hutG Formimidoylglutamase, Klebsiella pneumoniae

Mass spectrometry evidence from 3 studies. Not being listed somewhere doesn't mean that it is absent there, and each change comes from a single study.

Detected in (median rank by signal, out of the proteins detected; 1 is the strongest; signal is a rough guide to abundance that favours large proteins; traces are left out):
- cultured cells — rank 460 of 1700 (3 studies, 370 to 1100)

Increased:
- PaDBS1R1-resistant Klebsiella pneumoniae grown in LB medium vs PaDBS1R1-sensitive Klebsiella pneumoniae grown in LB medium; resistant vs sensitive strain, both grown with 5.8 µmol/L PaDBS1R1: 2.9× (n=3)

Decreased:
- PaDBS1R1-sensitive Klebsiella pneumoniae grown in LB medium; PaDBS1R1 (5.8 µmol/L) vs untreated, in sensitive strain: 2.6× (n=3)